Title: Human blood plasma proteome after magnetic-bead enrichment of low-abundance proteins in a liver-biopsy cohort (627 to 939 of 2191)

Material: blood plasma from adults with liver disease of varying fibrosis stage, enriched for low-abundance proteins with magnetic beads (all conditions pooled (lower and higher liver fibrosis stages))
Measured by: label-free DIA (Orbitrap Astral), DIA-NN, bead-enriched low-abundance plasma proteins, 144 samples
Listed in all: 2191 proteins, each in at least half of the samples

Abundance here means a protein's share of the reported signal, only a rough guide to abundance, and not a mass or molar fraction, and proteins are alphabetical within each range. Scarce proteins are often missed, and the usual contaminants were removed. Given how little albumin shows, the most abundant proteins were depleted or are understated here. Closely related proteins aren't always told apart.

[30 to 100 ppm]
HSPB1 (Heat shock protein beta-1); RPL23A (Large ribosomal subunit protein uL23); SYNCRIP (Heterogeneous nuclear ribonucleoprotein Q); TARS1 (Threonine--tRNA ligase 1, cytoplasmic).

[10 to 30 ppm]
ABCF1 (ATP-binding cassette sub-family F member 1); ABI1 (Abl interactor 1); ACAP1 (Arf-GAP with coiled-coil, ANK repeat and PH domain-containing protein 1); ACO1 (Cytoplasmic aconitate hydratase); ACP5 (Tartrate-resistant acid phosphatase type 5); ACSL4 (Long-chain-fatty-acid--CoA ligase 4); ACTN1 (Alpha-actinin-1); ACY1 (Aminoacylase-1); ADAMDEC1 (ADAM DEC1); ADD1 (Alpha-adducin); ADD2 (Beta-adducin); ADGRG6 (Adhesion G-protein coupled receptor G6); ADSL (Adenylosuccinate lyase); AGO2 (Protein argonaute-2); AHSP (Alpha-hemoglobin-stabilizing protein); ALDOB (Fructose-bisphosphate aldolase B); ALOX5 (Polyunsaturated fatty acid 5-lipoxygenase); ALYREF (THO complex subunit 4); AMPD3 (AMP deaminase 3); ANGPTL8 (Angiopoietin-like protein 8).
ANP32E (Acidic leucine-rich nuclear phosphoprotein 32 family member E); ANPEP (Aminopeptidase N); ANTXR1 (Anthrax toxin receptor 1); ANTXR2 (Anthrax toxin receptor 2); ANXA1 (Annexin A1); ANXA11 (Annexin A11); ANXA7 (Annexin A7); AP2A1 (AP-2 complex subunit alpha-1); AP2A2 (AP-2 complex subunit alpha-2); AP2B1 (AP-2 complex subunit beta); APEX1 (DNA repair nuclease/redox regulator APEX1); APP (Amyloid-beta precursor protein); APRT (Adenine phosphoribosyltransferase); ARF6 (ADP-ribosylation factor 6); ARHGAP18 (Rho GTPase-activating protein 18); ARHGAP45 (Rho GTPase-activating protein 45); ARHGDIB (Rho GDP-dissociation inhibitor 2); ARHGEF1 (Rho guanine nucleotide exchange factor 1); ARPC4 (Actin-related protein 2/3 complex subunit 4); ASPH (Aspartyl/asparaginyl beta-hydroxylase).
ASS1 (Argininosuccinate synthase); AZU1 (Azurocidin); BMP1 (Bone morphogenetic protein 1); BPGM (Bisphosphoglycerate mutase); BTF3L4 (Transcription factor BTF3 homolog 4); BTK (Tyrosine-protein kinase BTK); C1QTNF3 (Complement C1q tumor necrosis factor-related protein 3); CALD1 (Caldesmon); CALR (Calreticulin); CAPN1 (Calpain-1 catalytic subunit); CAPNS1 (Calpain small subunit 1); CAPZA1 (F-actin-capping protein subunit alpha-1); CAPZB (F-actin-capping protein subunit beta); CARHSP1 (Calcium-regulated heat-stable protein 1); CCL24 (C-C motif chemokine 24); CCT3 (T-complex protein 1 subunit gamma); CCT4 (T-complex protein 1 subunit delta); CCT5 (T-complex protein 1 subunit epsilon); CD47 (Leukocyte surface antigen CD47); CDH2 (Cadherin-2).
CDK2 (Cyclin-dependent kinase 2); CEMIP (Cell migration-inducing and hyaluronan-binding protein); CHGB (Secretogranin-1); CHID1 (Chitinase domain-containing protein 1); CHMP1B (Charged multivesicular body protein 1b); CHMP2A (Charged multivesicular body protein 2a); CHRDL1 (Chordin-like protein 1); CIRBP (Cold-inducible RNA-binding protein); CLEC4M (C-type lectin domain family 4 member M); CMPK1 (UMP-CMP kinase); CNP (2',3'-cyclic-nucleotide 3'-phosphodiesterase); COL12A1 (Collagen alpha-1(XII) chain); COL14A1 (Collagen alpha-1(XIV) chain); COL16A1 (Collagen alpha-1(XVI) chain); COL6A1 (Collagen alpha-1(VI) chain); COMP (Cartilage oligomeric matrix protein); CPS1 (Carbamoyl-phosphate synthase [ammonia], mitochondrial); CS (Citrate synthase, mitochondrial); CSF1R (Macrophage colony-stimulating factor 1 receptor); CSNK1A1 (Casein kinase I isoform alpha).
CSRP1 (Cysteine and glycine-rich protein 1); CST6 (Cystatin-M); CTBS (Di-N-acetylchitobiase); CTSD (Cathepsin D); CTTN (Src substrate cortactin); CXCL14 (C-X-C motif chemokine 14); CZIB (CXXC motif containing zinc binding protein); DBH (Dopamine beta-hydroxylase); DEK (Protein DEK); DIPK2A (Divergent protein kinase domain 2A); DNAJA2 (DnaJ homolog subfamily A member 2); DNAJA4 (DnaJ homolog subfamily A member 4); DNAJB1 (DnaJ homolog subfamily B member 1); DSTN (Destrin); DTD1 (D-aminoacyl-tRNA deacylase 1); DYNC1I2 (Cytoplasmic dynein 1 intermediate chain 2); EDF1 (Endothelial differentiation-related factor 1); EHD3 (EH domain-containing protein 3); EIF1AX (Eukaryotic translation initiation factor 1A, X-chromosomal); EIF2S2 (Eukaryotic translation initiation factor 2 subunit 2).
EIF3B (Eukaryotic translation initiation factor 3 subunit B); ELN (Elastin); EMILIN1 (EMILIN-1); ENO3 (Beta-enolase); EPRS1 (Bifunctional glutamate/proline--tRNA ligase); EWSR1 (RNA-binding protein EWS); EXOC3 (Exocyst complex component 3); EXT1 (Exostosin-1); F11R (Junctional adhesion molecule A); F8 (Coagulation factor VIII); FABP1 (Fatty acid-binding protein, liver); FABP5 (Fatty acid-binding protein 5); FAM114A2 (Protein FAM114A2); FBLN5 (Fibulin-5); FCER1G (High affinity immunoglobulin epsilon receptor subunit gamma); FCGBP (IgGFc-binding protein); FCGR2A (Low affinity immunoglobulin gamma Fc region receptor II-a); FGL2 (Fibroleukin); FLNC (Filamin-C); FYB1 (FYN-binding protein 1).
GAPVD1 (GTPase-activating protein and VPS9 domain-containing protein 1); GDI2 (Rab GDP dissociation inhibitor beta); GGH (Gamma-glutamyl hydrolase); GLIPR2 (Golgi-associated plant pathogenesis-related protein 1); GLO1 (Lactoylglutathione lyase); GMFG (Glia maturation factor gamma); GNAQ (Guanine nucleotide-binding protein G(q) subunit alpha); GNL1 (Guanine nucleotide-binding protein-like 1); GNPTG (N-acetylglucosamine-1-phosphotransferase subunit gamma); GP5 (Platelet glycoprotein V); GPNMB (Transmembrane glycoprotein NMB); GRK6 (G protein-coupled receptor kinase 6); GSPT1 (Eukaryotic peptide chain release factor GTP-binding subunit ERF3A); GSTA1/GSTA2 (Glutathione S-transferase A1); HADHB (Trifunctional enzyme subunit beta, mitochondrial); HAGH (Hydroxyacylglutathione hydrolase, mitochondrial); HEG1 (Protein HEG homolog 1); HINT1 (Adenosine 5'-monophosphoramidase HINT1); HK1 (Hexokinase-1); HLA-C (HLA class I histocompatibility antigen, C alpha chain).
HLA-G (HLA class I histocompatibility antigen, alpha chain G); HNRNPA0 (Heterogeneous nuclear ribonucleoprotein A0); HNRNPA2B1 (Heterogeneous nuclear ribonucleoproteins A2/B1); HNRNPC (Heterogeneous nuclear ribonucleoproteins C1/C2); HNRNPR (Heterogeneous nuclear ribonucleoprotein R); HNRNPU (Heterogeneous nuclear ribonucleoprotein U); HPRT1 (Hypoxanthine-guanine phosphoribosyltransferase); HSPA1A/HSPA1B (Heat shock 70 kDa protein 1A); HSPG2 (Basement membrane-specific heparan sulfate proteoglycan core protein); HUWE1 (E3 ubiquitin-protein ligase HUWE1); HYOU1 (Hypoxia up-regulated protein 1); IGF1 (Insulin-like growth factor 1); IGHE (Immunoglobulin heavy constant epsilon); IGHV2-5 (Immunoglobulin heavy variable 2-5); IGHV3-9 (Immunoglobulin heavy variable 3-9); IGKV6D-21 (Immunoglobulin kappa variable 6D-21); IGLV1-36 (Immunoglobulin lambda variable 1-36); IL1RAP (Interleukin-1 receptor accessory protein); IPO7 (Importin-7); ITGA6 (Integrin alpha-6).
ITGB1 (Integrin beta-1); ITLN1 (Intelectin-1); JUP (Junction plakoglobin); KHDRBS1 (KH domain-containing, RNA-binding, signal transduction-associated protein 1); KIF5B (Kinesin-1 heavy chain); LAMP2 (Lysosome-associated membrane glycoprotein 2); LBR (Delta(14)-sterol reductase LBR); LCN2 (Neutrophil gelatinase-associated lipocalin); LEP (Leptin); LGALS3 (Galectin-3); LPL (Lipoprotein lipase); LRP1 (Prolow-density lipoprotein receptor-related protein 1); LRRC59 (Leucine-rich repeat-containing protein 59); LSM4 (U6 snRNA-associated Sm-like protein LSm4); LSR (Lipolysis-stimulated lipoprotein receptor); MARK2 (Serine/threonine-protein kinase MARK2); MCAM (Cell surface glycoprotein MUC18); MENT (Protein MENT); METAP2 (Methionine aminopeptidase 2); MINPP1 (Multiple inositol polyphosphate phosphatase 1).
MLKL (Mixed lineage kinase domain-like protein); MMP2 (72 kDa type IV collagenase); MMP9 (Matrix metalloproteinase-9); MPP1 (55 kDa erythrocyte membrane protein); MTPN (Myotrophin); MTTP (Microsomal triglyceride transfer protein large subunit); NAMPT (Nicotinamide phosphoribosyltransferase); NFKB1 (Nuclear factor NF-kappa-B p105 subunit); NID1 (Nidogen-1); NME2 (Nucleoside diphosphate kinase B); NOMO3/NOMO2 (BOS complex subunit NOMO3); NPM1 (Nucleophosmin); NRP1 (Neuropilin-1); OGN (Mimecan); OMD (Osteomodulin); OTUB1 (Ubiquitin thioesterase OTUB1); P0DOX5 (Immunoglobulin gamma-1 heavy chain); P4HB (Protein disulfide-isomerase); PAM (Peptidyl-glycine alpha-amidating monooxygenase); PARP1 (Poly [ADP-ribose] polymerase 1).
PBXIP1 (Pre-B-cell leukemia transcription factor-interacting protein 1); PCMT1 (Protein-L-isoaspartate(D-aspartate) O-methyltransferase); PCSK6 (Proprotein convertase subtilisin/kexin type 6); PDCD10 (Programmed cell death protein 10); PDCD6 (Programmed cell death protein 6); PDIA4 (Protein disulfide-isomerase A4); PDIA5 (Protein disulfide-isomerase A5); PECAM1 (Platelet endothelial cell adhesion molecule); PEPD (Xaa-Pro dipeptidase); PFKL (ATP-dependent 6-phosphofructokinase, liver type); PGM1 (Phosphoglucomutase-1); PICALM (Phosphatidylinositol-binding clathrin assembly protein); PIP4K2B (Phosphatidylinositol 5-phosphate 4-kinase type-2 beta); PIWIL2 (Piwi-like protein 2); PLEKHF2 (Pleckstrin homology domain-containing family F member 2); POSTN (Periostin); PPID (Peptidyl-prolyl cis-trans isomerase D); PRKACB (cAMP-dependent protein kinase catalytic subunit beta); PRKCSH (Glucosidase 2 subunit beta); PRPF19 (Pre-mRNA-processing factor 19).
PRPF8 (Pre-mRNA-processing-splicing factor 8); PRPSAP1 (Phosphoribosyl pyrophosphate synthase-associated protein 1); PRXL2B (Prostamide/prostaglandin F synthase); PSMA7 (Proteasome subunit alpha type-7); PSMD3 (26S proteasome non-ATPase regulatory subunit 3); PTPN6 (Tyrosine-protein phosphatase non-receptor type 6); PTPRC (Receptor-type tyrosine-protein phosphatase C); PTPRJ (Receptor-type tyrosine-protein phosphatase eta); PVR (Poliovirus receptor); RAB27B (Ras-related protein Rab-27B); RAB5C (Ras-related protein Rab-5C); RAB6A (Ras-related protein Rab-6A); RAB7A (Ras-related protein Rab-7a); RALB (Ras-related protein Ral-B); RANGAP1 (Ran GTPase-activating protein 1); RASA3 (Ras GTPase-activating protein 3); RBMX (RNA-binding motif protein, X chromosome); RCC2 (Protein RCC2); RPL14 (Large ribosomal subunit protein eL14); RPL27 (Large ribosomal subunit protein eL27).
RPL4 (Large ribosomal subunit protein uL4); RPL6 (Large ribosomal subunit protein eL6); RPL7A (Large ribosomal subunit protein eL8); RPS10 (Small ribosomal subunit protein eS10); RPS13 (Small ribosomal subunit protein uS15); RPS19 (Small ribosomal subunit protein eS19); RPS2 (Small ribosomal subunit protein uS5); RPS3A (Small ribosomal subunit protein eS1); RPS7 (Small ribosomal subunit protein eS7); RPS9 (Small ribosomal subunit protein uS4); S100P (Protein S100-P); SBDS (Ribosome maturation protein SBDS); SCGB1A1 (Uteroglobin); SCGB3A1 (Secretoglobin family 3A member 1); SELENBP1 (Methanethiol oxidase); SEMA3B (Semaphorin-3B); SEPTIN9 (Septin-9); SERPINE1 (Plasminogen activator inhibitor 1); SERPINE2 (Glia-derived nexin); SET (Protein SET).
SFPQ (Splicing factor, proline- and glutamine-rich); SH3BGRL3 (SH3 domain-binding glutamic acid-rich-like protein 3); SHOC2 (Leucine-rich repeat protein SHOC-2); SKAP2 (Src kinase-associated phosphoprotein 2); SLC25A5 (ADP/ATP translocase 2); SLC2A1 (Solute carrier family 2, facilitated glucose transporter member 1); SLC2A3 (Solute carrier family 2, facilitated glucose transporter member 3); SMARCA2 (SWI/SNF-related matrix-associated actin-dependent regulator of chromatin subfamily A member 2); SPARC (SPARC); SRC (Proto-oncogene tyrosine-protein kinase Src); SRP9 (Signal recognition particle 9 kDa protein); SRPX (Sushi repeat-containing protein SRPX); SRSF1 (Serine/arginine-rich splicing factor 1); SRSF2 (Serine/arginine-rich splicing factor 2); SRSF6 (Serine/arginine-rich splicing factor 6); SRSF7 (Serine/arginine-rich splicing factor 7); SSB (Lupus La protein); STK10 (Serine/threonine-protein kinase 10); STX11 (Syntaxin-11); STXBP2 (Syntaxin-binding protein 2).
SULF2 (Extracellular sulfatase Sulf-2); TAC3 (Tachykinin-3); TALDO1 (Transaldolase); TCEA1 (Transcription elongation factor A protein 1); TIMP1 (Metalloproteinase inhibitor 1); TMEM147 (BOS complex subunit TMEM147); TNC (Tenascin); TPM3 (Tropomyosin alpha-3 chain); TPP2 (Tripeptidyl-peptidase 2); TPT1 (Translationally-controlled tumor protein); TRAP1 (Heat shock protein 75 kDa, mitochondrial); TSKU (Tsukushi); TUBB1 (Tubulin beta-1 chain); TUBB4B (Tubulin beta-4B chain); UBE2H (Ubiquitin-conjugating enzyme E2 H); USP9X (Ubiquitin carboxyl-terminal hydrolase 9X); VAT1 (Synaptic vesicle membrane protein VAT-1 homolog); VIM (Vimentin); VIT (Vitrin); VNN1 (Pantetheinase).
WARS1 (Tryptophan--tRNA ligase, cytoplasmic); WASHC5 (WASH complex subunit 5); WDR1 (WD repeat-containing protein 1); WDR44 (WD repeat-containing protein 44); WIPF1 (WAS/WASL-interacting protein family member 1); XRCC6 (X-ray repair cross-complementing protein 6); YBX3 (Y-box-binding protein 3); YOD1 (Ubiquitin thioesterase OTU1); YWHAH (14-3-3 protein eta).